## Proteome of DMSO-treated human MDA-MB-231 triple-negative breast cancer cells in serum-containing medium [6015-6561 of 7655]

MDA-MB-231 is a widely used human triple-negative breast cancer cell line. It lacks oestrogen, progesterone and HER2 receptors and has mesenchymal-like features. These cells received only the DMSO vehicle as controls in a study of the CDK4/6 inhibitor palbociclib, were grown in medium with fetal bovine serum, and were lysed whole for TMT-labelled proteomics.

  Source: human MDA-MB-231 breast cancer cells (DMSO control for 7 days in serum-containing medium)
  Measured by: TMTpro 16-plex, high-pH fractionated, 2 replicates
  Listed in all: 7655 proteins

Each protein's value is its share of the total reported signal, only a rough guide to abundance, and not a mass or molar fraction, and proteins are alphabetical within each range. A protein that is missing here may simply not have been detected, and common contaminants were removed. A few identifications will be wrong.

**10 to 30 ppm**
  ABHD17B (Alpha/beta hydrolase domain-containing protein 17B)
  ABRAXAS1 (BRCA1-A complex subunit Abraxas 1)
  ABTB2 (Ankyrin repeat and BTB/POZ domain-containing protein 2)
  ACD (Adrenocortical dysplasia protein homolog)
  ADAT2 (tRNA-specific adenosine deaminase 2)
  ADIPOR1 (Adiponectin receptor protein 1)
  ALG11 (GDP-Man:Man(3)GlcNAc(2)-PP-Dol alpha-1,2-mannosyltransferase)
  AMDHD2 (N-acetylglucosamine-6-phosphate deacetylase)
  ANAPC10 (Anaphase-promoting complex subunit 10)
  ANAPC16 (Anaphase-promoting complex subunit 16)
  ANGEL2 (Protein angel homolog 2)
  ANKRD44 (Serine/threonine-protein phosphatase 6 regulatory ankyrin repeat subunit B)
  AP5B1 (AP-5 complex subunit beta-1)
  ARHGAP22 (Rho GTPase-activating protein 22)
  ARHGAP24 (Rho GTPase-activating protein 24)
  ARL6IP6 (ADP-ribosylation factor-like protein 6-interacting protein 6)
  ARL8A (ADP-ribosylation factor-like protein 8A)
  ASAP3 (Arf-GAP with SH3 domain, ANK repeat and PH domain-containing protein 3)
  ASB6 (Ankyrin repeat and SOCS box protein 6)
  ATP9B (Probable phospholipid-transporting ATPase IIB)
  B3GNT2 (N-acetyllactosaminide beta-1,3-N-acetylglucosaminyltransferase 2)
  BAK1 (Bcl-2 homologous antagonist/killer)
  BANP (Protein BANP)
  BCORL1 (BCL-6 corepressor-like protein 1)
  BICRA (BRD4-interacting chromatin-remodeling complex-associated protein)
  BLM (RecQ-like DNA helicase BLM)
  BLOC1S4 (Biogenesis of lysosome-related organelles complex 1 subunit 4)
  BORCS6 (BLOC-1-related complex subunit 6)
  BRF1 (Transcription factor IIIB 90 kDa subunit)
  BTBD1 (BTB/POZ domain-containing protein 1)
  BTBD8 (BTB/POZ domain-containing protein 8)
  BTG3 (Protein BTG3)
  BTN3A2 (Butyrophilin subfamily 3 member A2)
  C18orf21 (UPF0711 protein C18orf21)
  C1orf122 (Uncharacterized protein C1orf122)
  C2orf76 (UPF0538 protein C2orf76)
  C3orf38 (Uncharacterized protein C3orf38)
  C4A (Complement C4-A)
  C4BPB (C4b-binding protein beta chain)
  CABIN1 (Calcineurin-binding protein cabin-1)
  CADM4 (Cell adhesion molecule 4)
  CAPRIN2 (Caprin-2)
  CARNMT1 (Carnosine N-methyltransferase)
  CASKIN2 (Caskin-2)
  CCDC167 (Coiled-coil domain-containing protein 167)
  CCDC57 (Coiled-coil domain-containing protein 57)
  CCNE2 (G1/S-specific cyclin-E2)
  CCNY (Cyclin-Y)
  CCNYL1 (Cyclin-Y-like protein 1)
  CDC42SE1 (CDC42 small effector protein 1)
  CDH4 (Cadherin-4)
  CDK5RAP2 (CDK5 regulatory subunit-associated protein 2)
  CDK8 (Cyclin-dependent kinase 8)
  CDT1 (DNA replication factor Cdt1)
  CENPI (Centromere protein I)
  CENPT (Centromere protein T)
  CEP44 (Centrosomal protein of 44 kDa)
  CLIC3 (Chloride intracellular channel protein 3)
  CLN5 (Bis(monoacylglycero)phosphate synthase CLN5)
  CLSTN1 (Calsyntenin-1)
  COL4A1 (Collagen alpha-1(IV) chain)
  COQ6 (Ubiquinone biosynthesis monooxygenase COQ6, mitochondrial)
  COX11 (Cytochrome c oxidase assembly protein COX11, mitochondrial)
  CRADD (Death domain-containing protein CRADD)
  CROT (Peroxisomal carnitine O-octanoyltransferase)
  CTBS (Di-N-acetylchitobiase)
  CUL9 (Cullin-9)
  CYP2U1 (Cytochrome P450 2U1)
  DCAKD (Dephospho-CoA kinase domain-containing protein)
  DCUN1D4 (DCN1-like protein 4)
  DHX32 (Putative pre-mRNA-splicing factor ATP-dependent RNA helicase DHX32)
  DNAL1 (Dynein axonemal light chain 1)
  DNPH1 (5-hydroxymethyl-dUMP N-hydrolase)
  DOCK10 (Dedicator of cytokinesis protein 10)
  DOCK11 (Dedicator of cytokinesis protein 11)
  DOK1 (Docking protein 1)
  DPH3 (Diphthamide biosynthesis protein 3)
  DPP8 (Dipeptidyl peptidase 8)
  DTX2 (Probable E3 ubiquitin-protein ligase DTX2)
  DUS1L (tRNA-dihydrouridine(16/17) synthase [NAD(P)(+)]-like)
  DVL3 (Segment polarity protein dishevelled homolog DVL-3)
  EFCAB14 (EF-hand calcium-binding domain-containing protein 14)
  ELMO1 (Engulfment and cell motility protein 1)
  ENTPD5 (Nucleoside diphosphate phosphatase ENTPD5)
  EPB41L5 (Band 4.1-like protein 5)
  FAM135A (Protein FAM135A)
  FAM204A (Protein FAM204A)
  FAM221A (Protein FAM221A)
  FAM3A (Protein FAM3A)
  FAM83D (Protein FAM83D)
  FAM8A1 (Protein FAM8A1)
  FANCI (Fanconi anemia group I protein)
  FAT4 (Protocadherin Fat 4)
  FBN1 (Fibrillin-1)
  FBXL20 (F-box/LRR-repeat protein 20)
  FBXW9 (F-box/WD repeat-containing protein 9)
  FHIP1B (FHF complex subunit HOOK-interacting protein 1B)
  FRMD4A (FERM domain-containing protein 4A)
  GALNT6 (Polypeptide N-acetylgalactosaminyltransferase 6)
  GARRE1 (Granule associated Rac and RHOG effector protein 1)
  GATC (Glutamyl-tRNA(Gln) amidotransferase subunit C, mitochondrial)
  GBP3 (Guanylate-binding protein 3)
  GEMIN8 (Gem-associated protein 8)
  GID4 (Glucose-induced degradation protein 4 homolog)
  GK (Glycerol kinase)
  GMFG (Glia maturation factor gamma)
  GNAQ (Guanine nucleotide-binding protein G(q) subunit alpha)
  GOSR2 (Golgi SNAP receptor complex member 2)
  GPX4 (Phospholipid hydroperoxide glutathione peroxidase GPX4)
  GSTM1 (Glutathione S-transferase Mu 1)
  GTPBP2 (GTP-binding protein 2)
  GXYLT1 (Glucoside xylosyltransferase 1)
  GZF1 (GDNF-inducible zinc finger protein 1)
  HEMK2 (Methyltransferase HEMK2)
  HGSNAT (Heparan-alpha-glucosaminide N-acetyltransferase)
  HMG20B (SWI/SNF-related matrix-associated actin-dependent regulator of chromatin subfamily E member 1-related)
  HPSE (Heparanase)
  IBA57 (Iron-sulfur cluster assembly factor IBA57, mitochondrial)
  ICA1 (Islet cell autoantigen 1)
  ICE2 (Little elongation complex subunit 2)
  ICMT (Protein-S-isoprenylcysteine O-methyltransferase)
  IFT22 (Intraflagellar transport protein 22 homolog)
  IFT27 (Intraflagellar transport protein 27 homolog)
  IFT56 (Intraflagellar transport protein 56)
  IKBKE (Inhibitor of nuclear factor kappa-B kinase subunit epsilon)
  IL1RAP (Interleukin-1 receptor accessory protein)
  IMPACT (Protein IMPACT)
  INO80B (INO80 complex subunit B)
  INPP4A (Inositol polyphosphate-4-phosphatase type I A)
  INPP5B (Type II inositol 1,4,5-trisphosphate 5-phosphatase)
  INSR (Insulin receptor)
  ITGB3 (Integrin beta-3)
  KANSL1 (KAT8 regulatory NSL complex subunit 1)
  KANSL3 (KAT8 regulatory NSL complex subunit 3)
  KCNAB2 (Voltage-gated potassium channel subunit beta-2)
  KDM4A (Lysine-specific demethylase 4A)
  KDM4B (Lysine-specific demethylase 4B)
  KDM5B (Lysine-specific demethylase 5B)
  KDM8 (Bifunctional peptidase and arginyl-hydroxylase JMJD5)
  KHK (Ketohexokinase)
  KLHL20 (Kelch-like protein 20)
  KLHL26 (Kelch-like protein 26)
  KLHL8 (Kelch-like protein 8)
  KMT2C (Histone-lysine N-methyltransferase 2C)
  LPIN2 (Phosphatidate phosphatase LPIN2)
  LRP12 (Low-density lipoprotein receptor-related protein 12)
  LRP5 (Low-density lipoprotein receptor-related protein 5)
  LRRC8C (Volume-regulated anion channel subunit LRRC8C)
  LSM1 (U6 snRNA-associated Sm-like protein LSm1)
  LZTS2 (Leucine zipper putative tumor suppressor 2)
  MAFF (Transcription factor MafF)
  MAFK (Transcription factor MafK)
  MAN1A2 (Mannosyl-oligosaccharide 1,2-alpha-mannosidase IB)
  MARS2 (Methionine--tRNA ligase, mitochondrial)
  MAST4 (Microtubule-associated serine/threonine-protein kinase 4)
  MBTPS1 (Membrane-bound transcription factor site-1 protease)
  MCFD2 (Multiple coagulation factor deficiency protein 2)
  MED22 (Mediator of RNA polymerase II transcription subunit 22)
  MED31 (Mediator of RNA polymerase II transcription subunit 31)
  MGAT4B (Alpha-1,3-mannosyl-glycoprotein 4-beta-N-acetylglucosaminyltransferase B)
  Mgu (Uroporphyrinogen-III synthase)
  MIEF1 (Mitochondrial ribosome and complex I assembly factor AltMIEF1)
  MLPH (Melanophilin)
  MLYCD (Malonyl-CoA decarboxylase, mitochondrial)
  MMAA (Methylmalonic aciduria type A protein, mitochondrial)
  MMACHC (Cyanocobalamin reductase / alkylcobalamin dealkylase)
  MRPL34 (Large ribosomal subunit protein bL34m)
  MRPL51 (Large ribosomal subunit protein mL51)
  MRPS18C (Small ribosomal subunit protein bS18m)
  MRPS21 (Small ribosomal subunit protein bS21m)
  MSRB2 (Methionine-R-sulfoxide reductase B2, mitochondrial)
  MSRB3 (Methionine-R-sulfoxide reductase B3)
  MTG2 (Mitochondrial ribosome-associated GTPase 2)
  MTRF1L (Peptide chain release factor 1-like, mitochondrial)
  MTSS2 (Protein MTSS 2)
  MUTYH (Adenine DNA glycosylase)
  MYADM (Myeloid-associated differentiation marker)
  MYH14 (Myosin-14)
  MYLK2 (Myosin light chain kinase 2, skeletal/cardiac muscle)
  NDFIP2 (NEDD4 family-interacting protein 2)
  NDUFA11 (NADH dehydrogenase [ubiquinone] 1 alpha subcomplex subunit 11)
  NKAP (NF-kappa-B-activating protein)
  NKAPD1 (Uncharacterized protein NKAPD1)
  NLRP10 (NACHT, LRR and PYD domains-containing protein 10)
  NME6 (Nucleoside diphosphate kinase 6)
  NNMT (Nicotinamide N-methyltransferase)
  NOCT (Nocturnin)
  NOMO2 (BOS complex subunit NOMO2)
  NRSN2 (Neurensin-2)
  NSMAF (Protein FAN)
  NTAN1 (Protein N-terminal asparagine amidohydrolase)
  NTN4 (Netrin-4)
  NUDT15 (Nucleotide triphosphate diphosphatase NUDT15)
  NUDT16 (U8 snoRNA-decapping enzyme)
  OCLN (Occludin)
  OGFOD3 (2-oxoglutarate and iron-dependent oxygenase domain-containing protein 3)
  OMA1 (Metalloendopeptidase OMA1, mitochondrial)
  ORAI1 (Calcium release-activated calcium channel protein 1)
  ORMDL3 (ORM1-like protein 3)
  OSGEPL1 (tRNA N6-adenosine threonylcarbamoyltransferase, mitochondrial)
  OSTM1 (Osteopetrosis-associated transmembrane protein 1)
  OXNAD1 (Oxidoreductase NAD-binding domain-containing protein 1)
  PDE10A (cAMP and cAMP-inhibited cGMP 3',5'-cyclic phosphodiesterase 10A)
  PDE8A (High affinity cAMP-specific and IBMX-insensitive 3',5'-cyclic phosphodiesterase 8A)
  PHACTR2 (Phosphatase and actin regulator 2)
  PHF8 (Histone lysine demethylase PHF8)
  PIP4P2 (Type 2 phosphatidylinositol 4,5-bisphosphate 4-phosphatase)
  PJA2 (E3 ubiquitin-protein ligase Praja-2)
  PKD2 (Polycystin-2)
  PKMYT1 (Membrane-associated tyrosine- and threonine-specific cdc2-inhibitory kinase)
  PLD2 (Phospholipase D2)
  PLEKHA1 (Pleckstrin homology domain-containing family A member 1)
  PLEKHF2 (Pleckstrin homology domain-containing family F member 2)
  PMM1 (Phosphomannomutase 1)
  PNPLA8 (Calcium-independent phospholipase A2-gamma)
  POTEF (POTE ankyrin domain family member F)
  PPP2R5A (Serine/threonine-protein phosphatase 2A 56 kDa regulatory subunit alpha isoform)
  PPT2 (Lysosomal thioesterase PPT2)
  PRAF2 (PRA1 family protein 2)
  PRKAR1B (cAMP-dependent protein kinase type I-beta regulatory subunit)
  PRXL2B (Prostamide/prostaglandin F synthase)
  PTAR1 (Protein prenyltransferase alpha subunit repeat-containing protein 1)
  PTEN (Phosphatidylinositol 3,4,5-trisphosphate 3-phosphatase and dual-specificity protein phosphatase PTEN)
  PTGR3 (Prostaglandin reductase 3)
  PUS3 (tRNA pseudouridine(38/39) synthase)
  PUS7L (Pseudouridylate synthase PUS7L)
  PXMP2 (Peroxisomal membrane protein 2)
  R3HDM1 (R3H domain-containing protein 1)
  RAB31 (Ras-related protein Rab-31)
  RAB4A (Ras-related protein Rab-4A)
  RAB9A (Ras-related protein Rab-9A)
  RALYL (RNA-binding Raly-like protein)
  RBMS1 (RNA-binding motif, single-stranded-interacting protein 1)
  RC3H1 (Roquin-1)
  REEP4 (Receptor expression-enhancing protein 4)
  REL (Proto-oncogene c-Rel)
  RNF135 (E3 ubiquitin-protein ligase RNF135)
  RRAD (GTP-binding protein RAD)
  RUFY3 (Protein RUFY3)
  SC5D (Lathosterol oxidase)
  SCAMP5 (Secretory carrier-associated membrane protein 5)
  SCAPER (S phase cyclin A-associated protein in the endoplasmic reticulum)
  SCD5 (Stearoyl-CoA desaturase 5)
  SDC2 (Syndecan-2)
  SDHC (Succinate dehydrogenase cytochrome b560 subunit, mitochondrial)
  SELENOK (Selenoprotein K)
  SEPHS2 (Selenide, water dikinase 2)
  SH3BP2 (SH3 domain-binding protein 2)
  SHFL (Shiftless antiviral inhibitor of ribosomal frameshifting protein)
  SHKBP1 (SH3KBP1-binding protein 1)
  SIMC1 (SUMO-interacting motif-containing protein 1)
  SIRT5 (NAD-dependent protein deacylase sirtuin-5, mitochondrial)
  SKA2 (Spindle and kinetochore-associated protein 2)
  SKP2 (S-phase kinase-associated protein 2)
  SLC2A6 (Solute carrier family 2, facilitated glucose transporter member 6)
  SLC5A6 (Sodium-dependent multivitamin transporter)
  SLC9A7 (Sodium/hydrogen exchanger 7)
  SMPD1 (Sphingomyelin phosphodiesterase)
  SMPDL3A (Cyclic GMP-AMP phosphodiesterase SMPDL3A)
  SNX19 (Sorting nexin-19)
  SNX24 (Sorting nexin-24)
  SP4 (Transcription factor Sp4)
  SRD5A3 (Polyprenal reductase)
  SRR (Serine racemase)
  SS18L1 (Calcium-responsive transactivator)
  STING1 (Stimulator of interferon genes protein)
  STK32C (Serine/threonine-protein kinase 32C)
  STOM (Stomatin)
  STYX (Serine/threonine/tyrosine-interacting protein)
  SUOX (Sulfite oxidase, mitochondrial)
  TADA2A (Transcriptional adapter 2-alpha)
  TAF8 (Transcription initiation factor TFIID subunit 8)
  TBC1D20 (TBC1 domain family member 20)
  TBC1D22A (TBC1 domain family member 22A)
  TBC1D7 (TBC1 domain family member 7)
  TCAF2 (TRPM8 channel-associated factor 2)
  TCEA3 (Transcription elongation factor A protein 3)
  TGFBI (Transforming growth factor-beta-induced protein ig-h3)
  TGS1 (Trimethylguanosine synthase)
  THEM4 (Acyl-coenzyme A thioesterase THEM4)
  THTPA (Thiamine-triphosphatase)
  TIFA (TRAF-interacting protein with FHA domain-containing protein A)
  TIMM22 (Mitochondrial import inner membrane translocase subunit Tim22)
  TMBIM1 (Protein lifeguard 3)
  TMEM102 (Transmembrane protein 102)
  TMEM127 (Transmembrane protein 127)
  TMEM19 (Transmembrane protein 19)
  TMT1B (Thiol S-methyltransferase TMT1B)
  TMUB1 (Transmembrane and ubiquitin-like domain-containing protein 1)
  TNFAIP1 (BTB/POZ domain-containing adapter for CUL3-mediated RhoA degradation protein 2)
  TNFSF15 (Tumor necrosis factor ligand superfamily member 15)
  TNS2 (Tensin-2)
  TRAF3 (TNF receptor-associated factor 3)
  TRAF7 (E3 ubiquitin-protein ligase TRAF7)
  TRIM34 (E3 ubiquitin-protein ligase TRIM34)
  TRMT13 (tRNA:m(4)X modification enzyme TRM13 homolog)
  TRPS1 (Zinc finger transcription factor Trps1)
  TSC22D2 (TSC22 domain family protein 2)
  TSPAN15 (Tetraspanin-15)
  TTC14 (Tetratricopeptide repeat protein 14)
  TTF1 (Transcription termination factor 1)
  TTL (Tubulin--tyrosine ligase)
  TTN (Titin)
  TTPAL (Alpha-tocopherol transfer protein-like)
  TUBB2A (Tubulin beta-2A chain)
  TUBB2B (Tubulin beta-2B chain)
  UBE2B (Ubiquitin-conjugating enzyme E2 B)
  VAMP3 (Vesicle-associated membrane protein 3)
  VPS54 (Vacuolar protein sorting-associated protein 54)
  WDR4 (tRNA (guanine-N(7)-)-methyltransferase non-catalytic subunit WDR4)
  WDR73 (Integrator complex assembly factor WDR73)
  WDSUB1 (WD repeat, SAM and U-box domain-containing protein 1)
  WWP1 (NEDD4-like E3 ubiquitin-protein ligase WWP1)
  XAGE2 (X antigen family member 2)
  ZC3H3 (Zinc finger CCCH domain-containing protein 3)
  ZDHHC13 (Palmitoyltransferase ZDHHC13)
  ZFHX3 (Zinc finger homeobox protein 3)
  ZFYVE9 (Zinc finger FYVE domain-containing protein 9)
  ZNF131 (Zinc finger protein 131)
  ZNF592 (Zinc finger protein 592)
  ZSCAN26 (Zinc finger and SCAN domain-containing protein 26)
  ZZZ3 (ZZ-type zinc finger-containing protein 3)

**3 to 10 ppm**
  ACTMAP (Actin maturation protease)
  ADCY9 (Adenylate cyclase type 9)
  ADGRA3 (Adhesion G protein-coupled receptor A3)
  ADGRL2 (Adhesion G protein-coupled receptor L2)
  AGPAT2 (1-acyl-sn-glycerol-3-phosphate acyltransferase beta)
  AGPAT3 (1-acyl-sn-glycerol-3-phosphate acyltransferase gamma)
  AHDC1 (Transcription factor Gibbin)
  ALDH1L1 (Cytosolic 10-formyltetrahydrofolate dehydrogenase)
  AMMECR1 (Nuclear protein AMMECR1)
  ARHGAP42 (Rho GTPase-activating protein 42)
  ARL13B (ADP-ribosylation factor-like protein 13B)
  ARL15 (ADP-ribosylation factor-like protein 15)
  ARRB2 (Beta-arrestin-2)
  ARSB (Arylsulfatase B)
  ATF6B (Cyclic AMP-dependent transcription factor ATF-6 beta)
  ATG14 (Beclin 1-associated autophagy-related key regulator)
  B3GALT6 (Beta-1,3-galactosyltransferase 6)
  BAIAP2L1 (BAR/IMD domain-containing adapter protein 2-like 1)
  BEND3 (BEN domain-containing protein 3)
  BMI1 (Polycomb complex protein BMI-1)
  BMPR1A (Bone morphogenetic protein receptor type-1A)
  C15orf39 (Uncharacterized protein C15orf39)
  C2orf69 (Mitochondrial protein C2orf69)
  CASP2 (Caspase-2)
  CASP9 (Caspase-9)
  CBFA2T2 (Protein CBFA2T2)
  CCDC117 (Coiled-coil domain-containing protein 117)
  CCDC8 (Coiled-coil domain-containing protein 8)
  CDC25B (M-phase inducer phosphatase 2)
  CDC37L1 (Hsp90 co-chaperone Cdc37-like 1)
  CDH11 (Cadherin-11)
  CHCHD5 (Coiled-coil-helix-coiled-coil-helix domain-containing protein 5)
  CHIC2 (Cysteine-rich hydrophobic domain-containing protein 2)
  CHKB (Choline/ethanolamine kinase)
  CIR1 (Corepressor interacting with RBPJ 1)
  CKAP2L (Cytoskeleton-associated protein 2-like)
  CLDND1 (Claudin domain-containing protein 1)
  CORO2B (Coronin-2B)
  CTDSP1 (Carboxy-terminal domain RNA polymerase II polypeptide A small phosphatase 1)
  CTDSPL (CTD small phosphatase-like protein)
  CTNNA2 (Catenin alpha-2)
  CTNNBIP1 (Beta-catenin-interacting protein 1)
  CTSL (Procathepsin L)
  CYBA (Cytochrome b-245 light chain)
  DENND6A (Protein DENND6A)
  DERL2 (Derlin-2)
  DGCR8 (Microprocessor complex subunit DGCR8)
  DGKA (Diacylglycerol kinase alpha)
  DGKH (Diacylglycerol kinase eta)
  DNM3 (Dynamin-3)
  DROSHA (Ribonuclease 3)
  DYNC2I1 (Cytoplasmic dynein 2 intermediate chain 1)
  EFEMP1 (EGF-containing fibulin-like extracellular matrix protein 1)
  EIF4EBP1 (Eukaryotic translation initiation factor 4E-binding protein 1)
  ENTR1 (Endosome-associated-trafficking regulator 1)
  EPCAM (Epithelial cell adhesion molecule)
  EPHA3 (Ephrin type-A receptor 3)
  ERCC6 (DNA excision repair protein ERCC-6)
  FADD (FAS-associated death domain protein)
  FAM171A1 (Protein FAM171A1)
  FAM193A (Protein FAM193A)
  FAM210A (Protein FAM210A)
  FAM89A (Protein FAM89A)
  FAT3 (Protocadherin Fat 3)
  FBXL8 (F-box/LRR-repeat protein 8)
  FCHSD2 (F-BAR and double SH3 domains protein 2)
  FIRRM (FIGNL1-interacting regulator of recombination and mitosis)
  FUT11 (GDP-fucose protein O-fucosyltransferase 4)
  GDE1 (Glycerophosphodiester phosphodiesterase 1)
  GDPD1 (Lysophospholipase D GDPD1)
  GMPR (GMP reductase 1)
  GPCPD1 (Glycerophosphocholine phosphodiesterase GPCPD1)
  GRAMD1A (Protein Aster-A)
  GSTM4 (Glutathione S-transferase Mu 4)
  GTF3C3 (General transcription factor 3C polypeptide 3)
  GULP1 (PTB domain-containing engulfment adapter protein 1)
  HCFC2 (Host cell factor 2)
  HDHD3 (Haloacid dehalogenase-like hydrolase domain-containing protein 3)
  HEXD (Hexosaminidase D)
  HFE (Hereditary hemochromatosis protein)
  HID1 (Protein HID1)
  HLA-G (HLA class I histocompatibility antigen, alpha chain G)
  IGF2BP1 (Insulin-like growth factor 2 mRNA-binding protein 1)
  IGFBP1 (Insulin-like growth factor-binding protein 1)
  INPP5A (Inositol polyphosphate-5-phosphatase A)
  IREB2 (Iron-responsive element-binding protein 2)
  ITM2C (Integral membrane protein 2C)
  KAT14 (Cysteine-rich protein 2-binding protein)
  KCTD21 (BTB/POZ domain-containing protein KCTD21)
  KIAA0513 (Uncharacterized protein KIAA0513)
  KIF3C (Kinesin-like protein KIF3C)
  LAMA3 (Laminin subunit alpha-3)
  LDAF1 (Lipid droplet assembly factor 1)
  LDB1 (LIM domain-binding protein 1)
  LHFPL2 (LHFPL tetraspan subfamily member 2 protein)
  LIMD2 (LIM domain-containing protein 2)
  LRATD2 (Protein LRATD2)
  MAD2L2 (Mitotic spindle assembly checkpoint protein MAD2B)
  MAML1 (Mastermind-like protein 1)
  MAN2C1 (Alpha-mannosidase 2C1)
  MAOB (Amine oxidase [flavin-containing] B)
  MAPT (Microtubule-associated protein tau)
  MCEE (Methylmalonyl-CoA epimerase, mitochondrial)
  METTL9 (Protein-L-histidine N-pros-methyltransferase)
  MGAT5 (Alpha-1,6-mannosylglycoprotein 6-beta-N-acetylglucosaminyltransferase A)
  MITF (Microphthalmia-associated transcription factor)
  MKRN1 (E3 ubiquitin-protein ligase makorin-1)
  MPP2 (MAGUK p55 subfamily member 2)
  MRM2 (rRNA methyltransferase 2, mitochondrial)
  MRPL54 (Large ribosomal subunit protein mL54)
  MTARC2 (Mitochondrial amidoxime reducing component 2)
  MTERF4 (Transcription termination factor 4, mitochondrial)
  MTFP1 (Mitochondrial fission process protein 1)
  MTFR1 (Mitochondrial fission regulator 1)
  MTMR9 (Myotubularin-related protein 9)
  MYO18B (Unconventional myosin-XVIIIb)
  MYO9A (Unconventional myosin-IXa)
  NABP2 (SOSS complex subunit B1)
  NAGPA (N-acetylglucosamine-1-phosphodiester alpha-N-acetylglucosaminidase)
  NCK2 (Cytoplasmic protein NCK2)
  NEGR1 (Neuronal growth regulator 1)
  NFATC2 (Nuclear factor of activated T-cells, cytoplasmic 2)
  NFIA (Nuclear factor 1 A-type)
  NPRL3 (GATOR1 complex protein NPRL3)
  NRF1 (Nuclear respiratory factor 1)
  NUFIP1 (FMR1-interacting protein NUFIP1)
  OAS2 (2'-5'-oligoadenylate synthase 2)
  OTULINL (Inactive ubiquitin thioesterase OTULINL)
  PAXIP1 (PAX-interacting protein 1)
  PBX1 (Pre-B-cell leukemia transcription factor 1)
  PCGF2 (Polycomb group RING finger protein 2)
  PDLIM3 (PDZ and LIM domain protein 3)
  PEX2 (Peroxisome biogenesis factor 2)
  PEX6 (Peroxisomal ATPase PEX6)
  PIK3CD (Phosphatidylinositol 4,5-bisphosphate 3-kinase catalytic subunit delta isoform)
  PIP5K1C (Phosphatidylinositol 4-phosphate 5-kinase type-1 gamma)
  PLEKHA2 (Pleckstrin homology domain-containing family A member 2)
  PLEKHM2 (Pleckstrin homology domain-containing family M member 2)
  PLXNA2 (Plexin-A2)
  PNMA2 (Paraneoplastic antigen Ma2)
  POC1A (POC1 centriolar protein homolog A)
  POGK (Pogo transposable element with KRAB domain)
  POLM (DNA-directed DNA/RNA polymerase mu)
  PPP2R2D (Serine/threonine-protein phosphatase 2A 55 kDa regulatory subunit B delta isoform)
  PTPMT1 (Phosphatidylglycerophosphatase and protein-tyrosine phosphatase 1)
  RAB24 (Ras-related protein Rab-24)
  RAB4B (Ras-related protein Rab-4B)
  RAPGEF2 (Rap guanine nucleotide exchange factor 2)
  RCE1 (CAAX prenyl protease 2)
  RERE (Arginine-glutamic acid dipeptide repeats protein)
  RGP1 (RAB6A-GEF complex partner protein 2)
  RGPD3 (RanBP2-like and GRIP domain-containing protein 3)
  RHOBTB3 (Rho-related BTB domain-containing protein 3)
  RHPN2 (Rhophilin-2)
  RLIM (E3 ubiquitin-protein ligase RLIM)
  RNASEH1 (Ribonuclease H1)
  RND3 (Rho-related GTP-binding protein RhoE)
  RNF6 (E3 ubiquitin-protein ligase RNF6)
  RPGR (X-linked retinitis pigmentosa GTPase regulator)
  RPP14 (Ribonuclease P protein subunit p14)
  RPP25L (Ribonuclease P protein subunit p25-like protein)
  RUNX2 (Runt-related transcription factor 2)
  SCAP (Sterol regulatory element-binding protein cleavage-activating protein)
  SCOC (Short coiled-coil protein)
  SELENOO (Protein adenylyltransferase SelO, mitochondrial)
  SELENOS (Selenoprotein S)
  SEMA3A (Semaphorin-3A)
  SERPINB2 (Plasminogen activator inhibitor 2)
  SFT2D2 (Vesicle transport protein SFT2B)
  SGMS2 (Phosphatidylcholine:ceramide cholinephosphotransferase 2)
  SGO2 (Shugoshin 2)
  SHROOM1 (Protein Shroom1)
  SIRT3 (NAD-dependent protein deacetylase sirtuin-3, mitochondrial)
  SLC25A25 (Mitochondrial adenyl nucleotide antiporter SLC25A25)
  SLC25A44 (Solute carrier family 25 member 44)
  SLC35E1 (Solute carrier family 35 member E1)
  SLC39A11 (Zinc transporter ZIP11)
  SLC39A8 (Metal cation symporter ZIP8)
  SLC41A1 (Solute carrier family 41 member 1)
  SLC8B1 (Mitochondrial sodium/calcium exchanger protein)
  SNUPN (Snurportin-1)
  SNX11 (Sorting nexin-11)
  SNX29 (Sorting nexin-29)
  SOCS2 (Suppressor of cytokine signaling 2)
  SOS2 (Son of sevenless homolog 2)
  SPOP (Speckle-type POZ protein)
  SPPL3 (Signal peptide peptidase-like 3)
  ST3GAL1 (CMP-N-acetylneuraminate-beta-galactosamide-alpha-2,3-sialyltransferase 1)
  TAF4 (Transcription initiation factor TFIID subunit 4)
  TAPT1 (Transmembrane anterior posterior transformation protein 1 homolog)
  TBC1D12 (TBC1 domain family member 12)
  TBC1D8 (TBC1 domain family member 8)
  TCEAL3 (Transcription elongation factor A protein-like 3)
  TFAP2C (Transcription factor AP-2 gamma)
  TFPI (Tissue factor pathway inhibitor)
  TK2 (Thymidine kinase 2, mitochondrial)
  TLCD4 (TLC domain-containing protein 4)
  TMCO4 (Transmembrane and coiled-coil domain-containing protein 4)
  TMED8 (Protein TMED8)
  TMEM208 (Transmembrane protein 208)
  TMEM231 (Transmembrane protein 231)
  TNK2 (Activated CDC42 kinase 1)
  TNS1 (Tensin-1)
  TOMM6 (Mitochondrial import receptor subunit TOM6 homolog)
  TRAF1 (TNF receptor-associated factor 1)
  TRAF3IP1 (TRAF3-interacting protein 1)
  TRIM65 (E3 ubiquitin-protein ligase TRIM65)
  TSEN15 (tRNA-splicing endonuclease subunit Sen15)
  TSPAN9 (Tetraspanin-9)
  TSPYL5 (Testis-specific Y-encoded-like protein 5)
  TUBAL3 (Tubulin alpha chain-like 3)
  UBP1 (Upstream-binding protein 1)
  UBR3 (E3 ubiquitin-protein ligase UBR3)
  UPRT (Uracil phosphoribosyltransferase homolog)
  USF2 (Upstream stimulatory factor 2)
  USP38 (Ubiquitin carboxyl-terminal hydrolase 38)
  VRK3 (Serine/threonine-protein kinase VRK3)
  VSIR (V-type immunoglobulin domain-containing suppressor of T-cell activation)
  WDR20 (WD repeat-containing protein 20)
  WRAP73 (WD repeat-containing protein WRAP73)
  XAGE1A (X antigen family member 1)
  XYLB (Xylulose kinase)
  ZBTB43 (Zinc finger and BTB domain-containing protein 43)
  ZFYVE27 (Protrudin)
  ZNF284 (Zinc finger protein 284)